M0URS7, Peptidase_M24 domain-containing protein in Hordeum vulgare

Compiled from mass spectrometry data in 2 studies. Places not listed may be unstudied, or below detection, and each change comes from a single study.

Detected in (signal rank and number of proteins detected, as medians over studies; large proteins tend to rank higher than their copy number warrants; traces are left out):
root tip; #270 of 3900 (1 study)
shoot; #200 of 1800 (1 study)
root; #220 of 1900 (1 study)

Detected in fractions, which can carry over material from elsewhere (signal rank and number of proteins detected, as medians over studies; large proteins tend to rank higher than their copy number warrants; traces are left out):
root tip, chromosome-depleted fraction; #280 of 4200 (1 study)
root tip, chromosomes; #260 of 3400 (1 study)